== Radical SAM protein (SCO6148) in Streptomyces coelicolor ==

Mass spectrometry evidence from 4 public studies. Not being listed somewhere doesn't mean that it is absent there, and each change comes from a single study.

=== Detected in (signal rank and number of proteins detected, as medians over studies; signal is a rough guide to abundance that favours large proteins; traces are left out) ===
- cultured cells — rank 670 of 1900 (4 studies, 230 to 1300)

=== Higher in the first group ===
- Streptomyces coelicolor colonies grown on SFM agar | strain 2H1A vs wild type | 1.7-fold (n=3)
- Streptomyces coelicolor colonies grown on SFM agar | strain 2H1I vs wild type | 3.6-fold (n=3)
- Streptomyces coelicolor colonies grown on SFM agar | strain 8H1B vs wild type | 1.6-fold (n=3)
- Streptomyces coelicolor colonies grown on SFM agar | strain 9H1A vs wild type | 4.6-fold (n=3)